# Pseudomonas aeruginosa PA2572 Probable two-component response regulator

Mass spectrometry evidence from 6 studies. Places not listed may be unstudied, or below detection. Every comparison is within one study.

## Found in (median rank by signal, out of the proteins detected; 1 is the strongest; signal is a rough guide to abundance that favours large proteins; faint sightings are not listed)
• cultured cells — #1800 of 3800 (5 studies, 710 to 2200)
• cultured cells (Pseudomonas aeruginosa with Pseudomonas phage phiKZ) — #2200 of 3300 (1 study)

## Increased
• Pseudomonas aeruginosa cultured in LB medium to early stationary phase | oxaborole-resistant mutant 5 vs wild type | 2x (n=4)
• Pseudomonas aeruginosa cultured in LB medium to early stationary phase | oxaborole-resistant mutant 7 vs wild type | 2x (n=4)